## Plasma sphingoid bases in rats with isoproterenol-induced myocardial injury

Male rats were given two high-dose isoproterenol injections, which produce infarct-like myocardial necrosis. Their plasma was compared with plasma from saline-injected controls. Free sphingoid bases and their phosphates were measured by targeted LC-MS/MS.

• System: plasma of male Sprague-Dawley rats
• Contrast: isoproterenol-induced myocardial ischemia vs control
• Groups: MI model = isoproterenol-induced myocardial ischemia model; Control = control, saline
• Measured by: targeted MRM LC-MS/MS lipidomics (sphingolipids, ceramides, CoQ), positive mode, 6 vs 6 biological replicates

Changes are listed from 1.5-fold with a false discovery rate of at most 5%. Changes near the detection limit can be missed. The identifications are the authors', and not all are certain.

Of 5 compounds tested, 2 were higher and none lower in “MI model” than in “Control”.

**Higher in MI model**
name	fold	same direction in
Sph 18:0;O2	4×	6/6
Sph 18:1;O2	2.6×	6/6

Both free sphinganine and sphingosine are higher after isoproterenol. Sphinganine shows the larger increase.